# Uncharacterized transporter C965.13 (SPCC965.13) in Schizosaccharomyces pombe [O59833]

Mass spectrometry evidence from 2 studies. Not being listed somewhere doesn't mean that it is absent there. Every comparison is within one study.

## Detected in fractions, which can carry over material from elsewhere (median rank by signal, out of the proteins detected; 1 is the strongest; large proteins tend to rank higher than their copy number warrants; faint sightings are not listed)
cultured cells, culture medium: no. 500 of 2800 (1 study)

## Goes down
phosphate-free medium for 4 h vs before starvation — Schizosaccharomyces pombe whole-cell lysates — 1.5×
phosphate-free medium for 8 h vs before starvation — Schizosaccharomyces pombe whole-cell lysates — 2.1×
phosphate-free medium for 12 h vs before starvation — Schizosaccharomyces pombe whole-cell lysates — 1.9×
phosphate-free medium for 24 h vs before starvation — Schizosaccharomyces pombe whole-cell lysates — 1.8×
phosphate starvation for 12 h vs phosphate-replete medium — culture medium of Schizosaccharomyces pombe cells grown in defined synthetic medium for 12 h — 4.2× (n=3)